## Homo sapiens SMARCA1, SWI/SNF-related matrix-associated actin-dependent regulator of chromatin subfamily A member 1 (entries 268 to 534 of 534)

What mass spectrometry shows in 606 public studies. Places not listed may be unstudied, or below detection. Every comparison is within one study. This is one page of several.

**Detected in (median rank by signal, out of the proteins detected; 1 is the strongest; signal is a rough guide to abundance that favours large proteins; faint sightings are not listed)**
SW1990 cells; no. 3400 of 7000 (1 study)
MCF7 and T47D cells; no. 3500 of 7400 (1 study)
HUVEC; no. 3300 of 6500 (5 studies, 2900 to 4200)
kidney; no. 2900 of 5200 (2 studies, 2600 to 3300)
HFF-1 cells (Homo sapiens with Human betaherpesvirus 5); no. 2900 of 5100 (1 study)
NCI-H1975 cells; no. 3600 of 7900 (1 study)
pancreatic tumor; no. 3700 of 8200 (2 studies)
skin fibroblasts; no. 2600 of 4100 (3 studies, 1600 to 3500)
KURAMOCHI cells; no. 2900 of 5100 (1 study)
low-grade serous ovarian carcinoma cell lines; no. 3100 of 5500 (1 study)
pericytes (Homo sapiens with Human immunodeficiency virus 1 with Severe acute respiratory syndrome coronavirus 2); no. 3400 of 6500 (1 study)
iPSC-derived macrophages; no. 4000 of 9100 (1 study)
A549-ACE2 cells (Homo sapiens with Severe acute respiratory syndrome coronavirus 2); no. 3200 of 5700 (3 studies, 1000 to 3300)
liver; no. 3400 of 6600 (4 studies, 3000 to 4200)
pericytes (Homo sapiens with Severe acute respiratory syndrome coronavirus 2); no. 3400 of 6500 (1 study)
germinal vesicle oocytes; no. 3300 of 6000 (1 study)
A549-ACE2 cells; no. 3200 of 5700 (3 studies, 870 to 3200)
heart left ventricle; no. 3100 of 5300 (2 studies, 1400 to 4700)
keratinocytes; no. 2600 of 3800 (1 study)
A375R cells; no. 3200 of 5600 (1 study)
trophoblast stem cells; no. 3100 of 5200 (2 studies, 2400 to 3800)
trophectoderm-like cells; no. 4000 of 8600 (1 study)
ES-2 cells; no. 3000 of 4800 (1 study)
A549-ACE2 cells (Homo sapiens with Severe acute respiratory syndrome-related coronavirus); no. 3300 of 5700 (1 study)
GSC456 glioblastoma stem cells; no. 3600 of 7000 (1 study)
SKOV3-IP1 cells; no. 3500 of 6300 (1 study)
NT2-D1 cells; no. 3000 of 4800 (1 study)
H9 embryonic stem cells; no. 3000 of 4600 (1 study)
lung endothelial cells; no. 4100 of 8500 (1 study)
iPSC-derived dopaminergic neurons; no. 4100 of 8800 (1 study)
breast tumor; no. 3300 of 5700 (2 studies, 2300 to 4300)
synovial membrane; no. 3700 of 7000 (1 study)
articular chondrocytes; no. 3800 of 7200 (1 study)
dermal fibroblasts; no. 3400 of 5900 (5 studies, 1500 to 4100)
DU145 cells; no. 3500 of 6000 (1 study)
Calu-3 cells; no. 3900 of 7400 (2 studies, 2800 to 4900)
MCF10A cells; no. 3400 of 5600 (1 study)
NCI-H2030 cells; no. 3600 of 6200 (1 study)
QBI-293 cells; no. 3800 of 7000 (1 study)
liver sinusoidal endothelial cells; no. 3800 of 6800 (1 study)
WM239A cells; no. 3900 of 7200 (1 study)
MCF-7 cells; no. 4000 of 7800 (5 studies, 440 to 5300)
aortic endothelial cells; no. 4300 of 8600 (1 study)
SK-BR-3 cells; no. 3500 of 5600 (1 study)
HPAF-II cells; no. 3300 of 4900 (1 study)
iPSC-derived retinal pigment epithelium; no. 4100 of 7600 (1 study)
EBC-1 cells; no. 3900 of 7100 (1 study)
coronary artery endothelial cells; no. 3300 of 4800 (1 study)
HPNE cells; no. 3300 of 4900 (1 study)
tumor; no. 3700 of 6200 (1 study)
brain endothelial cells; no. 4400 of 8500 (1 study)
PEO1 cells; no. 3800 of 6300 (1 study)
IMR-90 cells; no. 4100 of 7500 (1 study)
dentate gyrus; no. 3400 of 4900 (1 study)
LX-2 cells; no. 4200 of 7300 (2 studies, 4100 to 4200)
SaOS-2 cells; no. 4100 of 7000 (1 study)
prefrontal cortex; no. 4500 of 8500 (1 study)
cardiac endothelial cells; no. 4500 of 8400 (1 study)
DKFZ-BT40 cells; no. 3700 of 5600 (1 study)
kidney endothelial cells; no. 4600 of 8500 (1 study)
RKO cells; no. 4200 of 7000 (1 study)
MDA-MB-468 cells; no. 4500 of 8200 (2 studies, 3100 to 5900)
SCaBER cells; no. 3700 of 5400 (1 study)
RCC4 cells; no. 4100 of 6300 (1 study)
liver endothelial cells; no. 4700 of 8400 (1 study)
choroid plexus organoids; no. 4100 of 6300 (1 study)
pleura; no. 3800 of 5500 (1 study)
peripheral blood leukemia cells; no. 3900 of 5600 (1 study)
gastric cancer cell lines; no. 4500 of 7500 (1 study)
SW620 cells; no. 4300 of 6800 (3 studies, 4000 to 4900)
blastocyst; no. 3900 of 5800 (1 study)
colon cancer cells; no. 4100 of 6100 (1 study)
SK-MEL-2 cells; no. 4200 of 6600 (1 study)
blood outgrowth endothelial cells; no. 4800 of 8300 (1 study)
umbilical vein endothelial cells; no. 4200 of 6500 (1 study)
colon organoids; no. 4800 of 7500 (1 study)
SK-MEL-147 cells; no. 5100 of 8000 (1 study)
Merkel cell carcinoma xenograft tumor (Homo sapiens with Mus musculus); no. 5900 of 11000 (1 study)
SNU-C5 cells (Homo sapiens with Escherichia coli); no. 5600 of 9100 (1 study)
SNU-C5 cells; no. 5200 of 8000 (1 study)
LS180 cells; no. 6300 of 11000 (1 study)
1321N1 cells; no. 7400 of 11000 (1 study)

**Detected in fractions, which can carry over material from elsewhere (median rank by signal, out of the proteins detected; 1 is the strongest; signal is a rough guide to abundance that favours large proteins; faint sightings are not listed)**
fibroblasts, nucleus (Homo sapiens with Murine respirovirus); no. 150 of 6600 (1 study)
fibroblasts, nucleus; no. 160 of 6600 (1 study)
Huh7 cells, nucleus; no. 180 of 4200 (1 study)
U2OS cells, chromatin; no. 280 of 3600 (2 studies, 230 to 330)
RPE1 cells, chromatin; no. 330 of 4600 (1 study)
HAP1 cells, nucleus; no. 260 of 2400 (1 study)
HEK293 cells, chromatin; no. 380 of 4500 (1 study)
foreskin fibroblasts, nucleus; no. 510 of 4500 (1 study)
HBEC34-KT cells, culture medium; no. 620 of 5000 (1 study)
HEK293T cells, microsomes; no. 750 of 6400 (1 study)
HCT116 cells, nucleus; no. 500 of 2700 (1 study)
MDA-MB-231 cells, mitochondria; no. 490 of 2100 (1 study)
HEK293T cells, REEP5-positive ER membrane vesicles; no. 680 of 3700 (1 study)
T47D cells, mitochondria; no. 520 of 2100 (1 study)
fibroblasts, organelles; no. 980 of 6700 (1 study)
NCCIT cells, membranes; no. 710 of 3400 (1 study)
HEK293F cells, nucleus; no. 880 of 5100 (1 study)
glioblastoma cells, mitochondria-associated membranes; no. 1100 of 7500 (1 study)
HEK293 cells, Sarkosyl-soluble fraction; no. 760 of 3300 (1 study)
H1299 cells, nuclear inclusions; no. 780 of 3300 (1 study)
fibroblasts, organelles (Homo sapiens with Murine respirovirus); no. 1200 of 6700 (1 study)
kidney organoids, extracellular matrix; no. 930 of 3500 (1 study)
engineered vascular tissue, ECM-enriched extract (guanidine); no. 1500 of 7800 (1 study)
iPSC-derived cardiac fibroblast matrix, decellularized extracellular matrix; no. 1500 of 5700 (1 study)
fibroblasts, cytosol; no. 1800 of 6100 (1 study)
IMR-90 cells, insoluble fraction; no. 2100 of 7300 (1 study)

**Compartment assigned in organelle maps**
nucleus; NCI-H1975 cells, liver, HEK293 cells, SGBS preadipocytes
chromatin; U2OS cells, A549 cells

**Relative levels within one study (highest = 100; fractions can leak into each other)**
soft tissue cancer cell lines 100, central nervous system cancer cell lines 86, ovary cancer cell lines 70, bone cancer cell lines 70, down to haematopoietic and lymphoid cancer cell lines 34
BT-549 cells 100, HCC1569 cells 64, HCC70 cells 41, LCC2 cells 35, down to MCF7 cells 17
HCC38 cells 100, T47D cells 70, CAL-51 cells 65, MDA-MB-157 cells 65, down to MCF7 cells 24
hepatic stellate cells 100, liver sinusoidal endothelial cells 46, hepatocytes 18, Kupffer cells 12
induced pluripotent stem cells 100, HT-29 cells 34, RKO cells 13
embryonic stem cells 100, embryoid bodies 96, foreskin fibroblasts 57
embryonic stem cells 100, embryoid bodies 88, foreskin fibroblasts 55
SK-MEL-1 cells 100, G-361 cells 94, RPMI-7951 cells 91, A375 cells 55, down to SK-MEL-3 cells 31
TT cells 100, KYSE-270 cells 66, COR-L24 cells 59, SU.86.86 cells 33
induced pluripotent stem cells 100, iPSC-derived endothelial cells 39, HUVEC 17
stromal vascular fraction 100, white adipose tissue 61, adipocytes 38
Hep3B cells 100, Huh7 cells 99, HuH-1 cells 92, HepG2 cells 79, down to SNU-387 cells 17
LPS141 cells 100, A431 cells 76, BLM cells 68, NCI-H1975 cells 58, down to Jurkat cells 19
PANC-1 cells 100, MIA PaCa-2 cells 75, HPAC cells 42, SW1990 cells 17
HepG2 cells 100, GAMG cells 76, U2OS cells 69, A549 cells 67, down to RKO cells 1
NIH:OVCAR-3 cells 100, A2780 cells 65, CaOV3 cells 55, OVSAHO cells 39, down to ES-2 cells 22
fractions of neural stem cells: nucleus 100, whole 8, cytosol 5

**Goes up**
human BT-549 breast cancer cells vs human MCF-10A breast epithelial cells; BT-549 triple-negative breast cancer cells vs non-tumorigenic MCF-10A cells: 9.7x (n=9)
human C3A hepatocellular carcinoma cells; 3D culture vs 2D culture: 1.6x (n=3)
human cerebral organoids derived from stem cells; day 25 vs day 0 of differentiation: 1.4x (n=4)
laser-microdissected epithelial cells from human fallopian tube lesions and high-grade serous carcinoma; invasive carcinoma vs FOXJ1-negative epithelium: 1.8x (n=6)
human HCC827 lung adenocarcinoma cells; gefitinib-resistant HCC827/GR vs parental HCC827: 3.1x (n=3)
human HEK293 cells; MRPS27 knockout vs wild type: 8.6x (n=4)
human HEK293 cells; MRPS31 knockout vs wild type: 3.1x (n=4)
human HEK293T cells; MLN4924 vs DMSO in complete medium: 1.8x (n=4)
human HFFF-TERT fibroblasts; MG132 (from 2 h after infection) vs no MG132, in vaccinia virus infection at 12 h: 1.4x (n=3)
proliferative early-passage human IMR90 lung fibroblasts; DMAG-17 (3 days) vs untreated: 1.8x (n=3)
human induced pluripotent stem cells 201B7 vs human dermal fibroblasts HDF1388 in culture; iPSC 201B7 vs parental dermal fibroblasts: 3.6x (n=3)
liver tissue from patients with hepatocellular carcinoma; hepatocellular carcinoma tumor vs adjacent non-tumor tissue: 2.9x (n=124)
human MCF10A cells; TGF-β1 (10 days) vs untreated: 1.9x (n=2)
human MCF7 breast cancer cells; long-term estrogen-deprived (LTED) vs parental, both serum-starved and unstimulated: 2.6x (n=3)
human MCF7 breast cancer cells; long-term estrogen-deprived (LTED) cells in their own estrogen-free medium vs parental cells in normal medium: 2.6x (n=3)
human MDA-MB-231 breast cancer cells; PLXNB2 siRNA knockdown vs control siRNA, both as clusters: 1.9x (n=3)
human MDA-MB-231 breast cancer cells vs human MCF-10A breast epithelial cells; MDA-MB-231 triple-negative breast cancer cells vs non-tumorigenic MCF-10A cells: 12x (n=9)
human PC3 prostate cancer cells vs human RWPE-1 benign prostate epithelial cells; PC3 prostate cancer cells vs benign RWPE-1 cells, both in MEM: 3x (n=3)
human SH-SY5Y neuroblastoma cells; retinoic acid in 10% FBS for 6 days vs undifferentiated: 1.5x (n=3)
human TC-32 Ewing sarcoma cells with doxycycline-inducible EWSR1-FLI1 shRNA; doxycycline-induced EWSR1-FLI1 knockdown vs untreated: 1.6x (n=3)
PMA-differentiated human THP-1 macrophages; MVA infection (12 h) vs mock-infected (12 h): 1.3x (n=2)
human naive pluripotent stem cells differentiated in 2D culture toward trophectoderm; 2% DMSO vs N2B27 medium without DMSO: 1.5x
human VCaP prostate cancer cells after 2 days in hormone-deprived medium; 1 nM R1881 for 14 h vs DMSO: 1.8x (n=3)

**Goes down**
human 22Rv1 prostate cancer cells vs human RWPE-1 benign prostate epithelial cells; 22Rv1 prostate cancer cells vs benign RWPE-1 cells, both in MEM: quantified only in RWPE-1 MEM (n=3)
human A375 melanoma cells; riboflavin-deficient vs 1 µM riboflavin medium, 96 h: 1.5x (n=5)
human A375 melanoma cells; riboflavin-deficient vs 1 µM riboflavin medium, 144 h: 1.8x (n=5)
human A549 lung adenocarcinoma cells; bleomycin (60 ug/mL, 72 h) vs DMSO control: 1.7x (n=5)
human BxPC-3 pancreatic ductal adenocarcinoma cells; RS-35d (20 µM, 24 h) vs DMSO vehicle: 2x (n=3)
human cerebral organoids derived from stem cells; day 70 vs day 0 of differentiation: 1.5x (n=4)
human cerebral organoids derived from stem cells; day 120 vs day 0 of differentiation: 1.8x (n=4)
extracellular vesicles isolated from the interstitium of human colon tissue; colon tumour vs non-tumour mucosa: 4.2x (n=10)
differentiated epithelial cells of human colon organoids grown in vitro vs stem cells of human colon organoids grown in vitro; differentiated cells vs stem cells: 2.1x (n=3)
10-week cortical organoids differentiated from human induced pluripotent stem cells vs human induced pluripotent stem cells (UCLiOO017-A-1 line); cortical organoids (IDMA medium) vs undifferentiated iPSCs: 2x (n=3)
10-week cortical organoids differentiated from human induced pluripotent stem cells vs human induced pluripotent stem cells (UCLiOO017-A-1 line); cortical organoids (BrainPhys medium) vs undifferentiated iPSCs: 9.2x (n=3)
cultured human cells; covalent PIN1 inhibitor CL41 vs DMSO: 1.7x (n=2)
cultured human cells; covalent PIN1 inhibitor CL71 vs DMSO: 1.4x (n=2)
urea-soluble insoluble fraction of human HEK293 cells transfected with huntingtin exon 1 constructs; Httex1 72Q vs Httex1 16Q: 2x (n=3)
human HEK293 wild-type cells; hypoxia (1% O2, 1 week) vs normoxia (21% O2): 1.7x (n=3)
human HEK293T cells; cysteine-free medium vs complete medium (24 h): 2.1x (n=4)
human HT-1080 cells; PSTK knockout vs wild type: 1.5x (n=5)
human hTERT RPE-1 retinal pigment epithelial cells; ionizing radiation-induced senescence vs proliferating cells: 1.8x (n=4)
proliferative early-passage human IMR90 lung fibroblasts; Inflachromene (5 days) vs untreated: 2.2x (n=3)
human hiPSC-derived Ngn2-induced neurons vs human hiPSCs; Ngn2-induced neurons (18 days) vs hiPSCs: 1.9x (n=2)
H9 human embryonic stem cells differentiating into induced neurons by NGN2 induction; day 1 vs day 0 of neuronal differentiation: 1.5x (n=2)
H9 human embryonic stem cells differentiating into induced neurons by NGN2 induction; day 2 vs day 0 of neuronal differentiation: 2x (n=2)
H9 human embryonic stem cells differentiating into induced neurons by NGN2 induction; day 4 vs day 0 of neuronal differentiation: 1.9x (n=2)
H9 human embryonic stem cells differentiating into induced neurons by NGN2 induction; day 6 vs day 0 of neuronal differentiation: 2x (n=2); this study has 3 more such comparisons
human iPSC-derived cells carrying doxycycline-inducible NGN2, cultured feeder-free; day 7 of neuronal induction vs undifferentiated iPSCs: 1.8x (n=3)
human iPSC-derived cells carrying doxycycline-inducible NGN2, cultured feeder-free; day 14 of neuronal induction vs undifferentiated iPSCs: 1.9x (n=3)
human iPSC-derived cardiomyocytes; day 60 vs day 5 of maturation, cTnC D65A mutant: 2.7x (n=3)
human iPSC-derived endothelial cells vs human induced pluripotent stem cells; iPSC-derived endothelial cells (day 21) vs undifferentiated iPSCs: 2.5x (n=3)
human KOLF2.1J iPSCs differentiated into neurons in culture; day 21 of neuronal differentiation vs undifferentiated iPSCs: 1.6x (n=5)
human KOLF2.1J iPSCs differentiated into neurons in culture; day 28 of neuronal differentiation vs undifferentiated iPSCs: 2.4x (n=5)
lysosomes isolated by Lyso-IP from human K562 CRISPRi cells (total lysosomal extract); MYLIP knockdown vs non-targeting control: 1.5x (n=3)
lysosomes isolated by Lyso-IP from human K562 CRISPRi cells (total lysosomal extract); ATP6V1E1 knockdown vs non-targeting control: 2.8x (n=3)
kidney organoids differentiated from human induced pluripotent stem cells; day 34 vs day 22 of differentiation: 1.5x (n=3)
human LNCaP prostate cancer cells vs human RWPE-1 benign prostate epithelial cells; LNCaP prostate cancer cells vs benign RWPE-1 cells, both in MEM: quantified only in RWPE-1 MEM (n=3)
human MDA-MB-231 breast cancer cells; palbociclib (7 days) vs DMSO, serum-free medium for the last 24 h: 1.5x (n=3)
serum-free culture medium of human MDA-MB-231 breast cancer cells; palbociclib (7 days) vs DMSO: 1.6x (n=3)
human MDA-MB-435 cells; CPYPP (10 µM, 24 h) vs untreated: 1.7x (n=2)
primary human myotubes differentiated in culture from skeletal muscle myoblasts in serum-free medium; IGF1 supplementation vs none, day 10 of differentiation: 2.5x (n=4)
primary human myotubes differentiated in culture from skeletal muscle myoblasts in serum-free medium; day 10 vs day 1 of differentiation, with IGF1: 1.5x (n=4)
chromatin-enriched fraction of human H9 naive pluripotent stem cells; DNMT3L knockout vs wild type: 2.7x (n=3)
human NCI-H1944 lung adenocarcinoma cells; IFN-γ (48 h) vs no IFN-γ, both with PTP4A1 siRNA: 1.4x (n=3)
human PANC-1 pancreatic cancer cells; RMC-7977 (168 h) vs DMSO: 1.7x (n=3)
human PC-3 prostate cancer cells; long-term zinc treatment vs untreated: 2.9x (n=3)
laser-microdissected cells from formalin-fixed prostate tissue of a patient with signet ring cell carcinoma; signet ring carcinoma cells vs non-cancerous epithelial cells: 2.7x (n=3)
human RWPE-1 benign prostate epithelial cells; KSFM vs MEM culture medium in RWPE-1 cells: 2.7x (n=3)
in vitro differentiated human SGBS adipocytes; 10 µM TBBPA vs DMSO (4 days): 1.6x (n=4)
in vitro differentiated human SGBS adipocytes; 10 µM TBBPA vs DMSO (8 days): 1.6x (n=4)
human SH-SY5Y neuroblastoma cells; differentiation for 10 days vs undifferentiated, wild type: 2.7x (n=3)
human WERI-RB1 retinoblastoma cells; etoposide-resistant WERI-ETOR vs parental WERI-RB1: 1.5x (n=5)
human WI-38 fibroblast cells; aging vs control: 1.8x

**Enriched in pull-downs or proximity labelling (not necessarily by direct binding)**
streptavidin pull-downs of biotinylated proteins from human A549 cells expressing BRD9-TurboID vs streptavidin pull-downs of biotinylated proteins from human A549 cells expressing mCherry-TurboID; BRD9-TurboID vs mCherry-TurboID control: 4.6x (n=3)
GFP pull-downs from chromatin-enriched fractions of human cells; mutant GFP-ELOF1 pull-down vs GFP alone, after UV: 2.7x (n=4)
engineered vascular tissues (fibrin-based 3D hydrogels) from primary human aortic smooth muscle cells, deglycosylated; guanidine-extracted ECM-enriched fraction vs tissue lysis buffer soluble fraction: 6x (n=7)
anti-HA pull-downs from formaldehyde-crosslinked human HAP1 cells; SRBD1-HA pull-down vs parental cells without HA tag: 2.6x (n=4)
anti-IGF2BP3 or control IgG immunoprecipitates from human HCT116 cells; anti-IGF2BP3 pull-down with RNase wash vs control IgG, DMSO vehicle: quantified only in IGF2BP3 DMSO RNase (n=3)
nascent DNA iPOND pull-downs from human HCT116 cells; EdU-biotin nascent DNA pull-down vs no biotin-azide control: quantified only in untreated (n=3)
anti-FLAG pull-downs from human HEK293 cells stably expressing FLAG-HA-EPOP vs anti-FLAG pull-downs from human HEK293 cells stably expressing FLAG-HA-GFP; EPOP L40A pull-down vs GFP alone: quantified only in EPOP L40A (n=4)
anti-FLAG pull-downs from human HEK293 cells stably expressing FLAG-HA-EPOP vs anti-FLAG pull-downs from human HEK293 cells stably expressing FLAG-HA-GFP; EPOP C-terminal mutant pull-down vs GFP alone: quantified only in EPOP Cterm mutant (n=4)
streptavidin pull-downs of biotinylated proteins from human HEK293T cells; N-terminal BirA-PAX3-FOXO1 proximity labelling vs BirA alone: quantified only in N-BirA PAX3-FOXO1 (n=4)
streptavidin pull-downs of biotinylated proteins from human HEK293T cells; C-terminal BirA-PAX3-FOXO1 proximity labelling vs BirA alone: quantified only in C-BirA PAX3-FOXO1 (n=4)
anti-GFP chromatin pull-downs from human HEK293T cells with doxycycline-induced GFP-tagged protein; ZBTB11-GFP pull-down vs GFP alone: quantified only in ZBTB11-GFP (n=2)
anti-GFP chromatin pull-downs from human HEK293T cells with doxycycline-induced GFP-tagged protein; ZBTB7A-GFP pull-down vs GFP alone: quantified only in ZBTB7A-GFP (n=2)
streptavidin-bead pull-downs from human HEK293T cell lysate; nucleosome pull-down vs empty beads: quantified only in nucleosome (n=3)
streptavidin-bead pull-downs from human HEK293T cell lysate; chromatosome (unmodified H1.2) pull-down vs empty beads: quantified only in chromatosome unmodified (n=3)
streptavidin pull-downs of biotinylated proteins from live human HEK293T cells expressing APEX2 constructs; APEX2-lamin A fusion vs free APEX2: 2.1x (n=4)
anti-GATA4 pull-downs from nuclear extracts of human iPSC-derived cardiac progenitors; anti-GATA4 pull-down from wild-type vs GATA4-knockout cells: quantified only in wild type (n=3)
streptavidin pull-downs of biotinylated proteins from human MRC-5/hTERT lung fibroblasts expressing TurboID fusions; IRF9-TurboID vs TurboID-GFP, both with IFN-α2 for 20 min: 5.5x (n=3)
anti-JUN immunoprecipitates from nuclear extracts of human SAOS-2 cells; JUN IP in DMSO-treated cells vs JUN IP in JUN-knockout cells: quantified only in DMSO IP (n=4)
anti-EdU/streptavidin pull-downs of repaired chromatin from hTert-immortalised human skin fibroblasts; UVC-irradiated EdU-labelled vs UVC-irradiated unlabelled: 3.7x (n=3)
anti-GFP pull-downs from human U2OS (FRT) XPC-knockout cells expressing GFP-tagged proteins; XPC-GFP pull-down vs GFP-NLS pull-down, both UV-C irradiated: 8.9x (n=4)
immunoprecipitates from human U2OS cells; anti-SUMO2/3 IP vs control IgG IP, in wild-type cells: 5.9x (n=3)
immunoprecipitates from human U2OS cells; anti-SUMO2/3 IP vs control IgG IP, in SENP3 knockout cells: 4x (n=3)
streptavidin pull-downs from human U2OS Flp-In T-REx cells expressing TurboID fusions, induced with tetracycline for 24 h; TurboID-Δ133p53α pull-down vs TurboID alone: 2.3x (n=3)
streptavidin pull-downs from human U2OS Flp-In T-REx cells expressing TurboID fusions, induced with tetracycline for 24 h; TurboID-Δ133p53β pull-down vs TurboID alone: 2.1x (n=3)
streptavidin pull-downs from human U2OS Flp-In T-REx cells expressing TurboID fusions, induced with tetracycline for 24 h; TurboID-Δ40p53α pull-down vs TurboID alone: 4.5x (n=3)
RIME chromatin pull-downs from human VCaP cells; SUMO2/3 pull-down vs IgG control pull-down, vehicle-treated: quantified only in SUMO DMSO vehicle (n=3)

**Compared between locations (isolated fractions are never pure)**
Homo sapiens; primary adipocytes vs stromal vascular fraction: 2.6x lower (n=7)
Homo sapiens CD4+ T cells; nucleus vs cytosol, resting cells: 2.8x higher (n=3)
Homo sapiens cultured cells; nucleus vs cytoplasm in mock-infected cells: 92x higher (n=4)
Homo sapiens; fibroblasts vs iPSCs: 1.6x lower (n=3)
Homo sapiens; foreskin fibroblasts vs H9 embryonic stem cells: 1.7x lower (n=3)
Homo sapiens; foreskin fibroblasts vs HS980 embryonic stem cells: 1.8x lower (n=3)
Homo sapiens foreskin fibroblasts; nuclear vs cytoplasmic fraction, mock-infected: 9x higher (n=3)
Homo sapiens; HCT116 vs HCT15 cells, both with BSA vehicle: quantified only in HCT116 BSA (n=6)
Homo sapiens HEK293F cells; nuclear fraction vs cytoplasmic fraction: 13x higher (n=4)
Homo sapiens; hepatic stellate cells vs hepatocytes: 5.2x higher (n=3)
Homo sapiens; HepG2 cells vs PH5CH hepatocytes: 1.5x higher (n=3)
Homo sapiens; HT-29 cells vs iPSCs: 2.9x lower (n=3)
Homo sapiens; HUVECs vs iPSCs: 5.9x lower (n=3)
Homo sapiens; hiPS cells vs HEK293 cells, both carrying inducible KRAB-dCas9: 4.5x higher (n=3)
Homo sapiens; KURAMOCHI vs OVSAHO cells: 1.6x lower (n=6)
Homo sapiens; KURAMOCHI vs NIHOVCAR3 cells: 4x lower (n=6)
Homo sapiens; KURAMOCHI vs CAOV3 cells: 2.2x lower (n=6)
sorted cells of the IDH1-mutant astrocytoma-derived line LGG275 after growth factor withdrawal; CD44-negative GLAST-negative oligodendrocyte-like cells vs CD44-positive GLAST-positive astrocyte-like cells: 1.6x higher (n=3)
laser-microdissected formalin-fixed paraffin-embedded lung sections from people with idiopathic pulmonary fibrosis; blood vessels vs alveoli: 14x higher (n=3)
human neural stem cells; nucleus vs whole cell input: 10x higher (n=4)
human neural stem cells; nucleus vs cytosol: 18x higher (n=4)
Homo sapiens; hSYN1::dTomato+ neurons vs SOX2::EGFP+ progenitors at day 60: 1.4x lower (n=3)
Homo sapiens; islets vs exocrine tissue, non-pregnant: 2.2x higher (n=6)
Homo sapiens; RKO cells vs iPSCs: 7.9x lower (n=3)
Homo sapiens; whole adipose tissue vs stromal vascular fraction: 1.6x lower (n=7)

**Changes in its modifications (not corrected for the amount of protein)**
K135 acetylation (P28370): human HAP1 cells; MS-275 (3 µM, 24 h) vs untreated: 1.6x lower (n=3)
K443 acetylation (P28370): human HAP1 cells; HDAC3 knockout with catalytically inactive HDAC3 vs wild type: 1.6x higher (n=3)
K71 acetylation (P28370): human HAP1 cells; MS-275 (3 µM, 24 h) vs untreated: 1.7x lower (n=3)
S116 phosphorylation (P28370): human retinal pigment epithelial cells; USP7 inhibitor (4 h) vs untreated: 1.4x lower (n=2)
S116 phosphorylation (P28370): human retinal pigment epithelial cells; okadaic acid vs untreated: 1.3x lower (n=3)
S116 phosphorylation (P28370): human pluripotent stem cells differentiating into cerebral organoids; 4 days vs 0 min of differentiation: 1.4x higher (n=4)
S119 phosphorylation (P28370): human 5637 bladder cancer cells; hypoxia and glucose deprivation vs normoxia and glucose-replete: 2.4x lower (n=3)
S119 phosphorylation (P28370): human PANC-1 pancreatic carcinoma cells; vvDD-IL2 vaccinia virus infection vs mock: 1.6x lower (n=4)
S119 phosphorylation (P28370): human retinal pigment epithelial cells; USP7 inhibitor (2 h) vs untreated: 1.3x lower (n=3)
S119 phosphorylation (P28370): human retinal pigment epithelial cells; okadaic acid vs untreated: 1.5x lower (n=3)
S119 phosphorylation (P28370): human RPE1 epithelial cells; DYRK1B-SFB overexpression (doxycycline, 36 h) vs DYRK1B control line: 1.5x lower (n=2)
S119 phosphorylation (P28370): human RPE-1 retinal pigment epithelial cells; DYRK1A(WT)-SFB overexpression vs parental: 1.4x lower (n=4)
S119 phosphorylation (P28370): human pluripotent stem cells differentiating into cerebral organoids; 8 days vs 0 min of differentiation: 1.5x lower (n=4)
S119 phosphorylation (P28370): human SW-480 colorectal adenocarcinoma cells; LB-100 (4 µM, 12 h) vs untreated: 2x lower (n=4)
T118 phosphorylation (P28370): human MIA PaCa-2 cells; 10% serum (10 min) vs untreated: 17x lower (n=4)